== Small integral membrane protein 12 (Smim12), Rattus norvegicus ==

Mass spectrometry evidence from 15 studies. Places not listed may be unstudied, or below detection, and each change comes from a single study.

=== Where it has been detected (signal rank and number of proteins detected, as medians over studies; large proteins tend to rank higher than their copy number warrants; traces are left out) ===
  left ventricle | #2100 of 5400 (1 study)
  heart left ventricle | #2300 of 3300 (2 studies, 1900 to 2700)
  heart | #2900 of 5500 (4 studies, 1600 to 3300)
  right ventricle | #2900 of 5300 (1 study)
  cardiomyocytes | #2600 of 4000 (1 study)
  right atrium | #3900 of 5700 (1 study)
  spinal cord | #4200 of 6600 (3 studies, 2700 to 4400)
  left atrium | #3900 of 5600 (1 study)
  hippocampus | #5300 of 8500 (2 studies, 5000 to 5600)
  INS-1E cells | #6300 of 10000 (1 study)

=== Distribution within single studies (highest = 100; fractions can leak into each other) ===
  left ventricle 100, right ventricle 48, left atrium 35, right atrium 23

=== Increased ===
  3 days of differentiation vs undifferentiated myoblasts — membrane-enriched fraction of rat L6 myoblast cell line differentiated into myotubes — 1.9-fold (n=3)
  7-day myotubes vs undifferentiated myoblasts — membrane-enriched fraction of rat L6 myoblast cell line differentiated into myotubes — 2.7-fold (n=3)

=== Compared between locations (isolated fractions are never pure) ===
  membrane fraction vs total lysate — Rattus norvegicus INS-1E cells — 1.8-fold higher (n=3)
  left atrium vs left ventricle — heart tissue of rats — 2.8-fold lower (n=3)
  right atrium vs right ventricle — heart tissue of rats — 2.1-fold lower (n=3)